## G6pc2 Glucose-6-phosphatase 2 in Mus musculus [Q9Z186]

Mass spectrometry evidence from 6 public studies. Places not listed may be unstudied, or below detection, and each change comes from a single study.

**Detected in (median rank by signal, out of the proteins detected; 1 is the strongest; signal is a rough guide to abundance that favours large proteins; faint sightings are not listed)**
  MIN6 cells: no. 830 of 8300 (1 study)
  pancreatic islets: no. 1700 of 5900 (5 studies, 1300 to 2500)

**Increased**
  beta-cell Vps41 knockout vs floxed control — pancreatic islets of female mice — 1.8x (n=3)